Mbd6 Methyl-CpG-binding domain protein 6 in Mus musculus

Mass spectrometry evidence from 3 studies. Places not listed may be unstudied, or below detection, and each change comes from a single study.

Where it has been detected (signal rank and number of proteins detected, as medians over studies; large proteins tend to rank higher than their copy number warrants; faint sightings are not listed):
naive CD4+ T cells — #2600 of 4500 (1 study)

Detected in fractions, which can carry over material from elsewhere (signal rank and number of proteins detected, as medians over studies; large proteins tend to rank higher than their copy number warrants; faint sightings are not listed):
primary hepatocytes, culture medium — #600 of 2900 (1 study)

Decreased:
Compound 27 Elovl1 inhibitor (5 days) vs vehicle, in cytoplasmic fraction of bone marrow cells from INR leukemic mice co-cultured with bone marrow endothelial cells: 1.8× (n=3)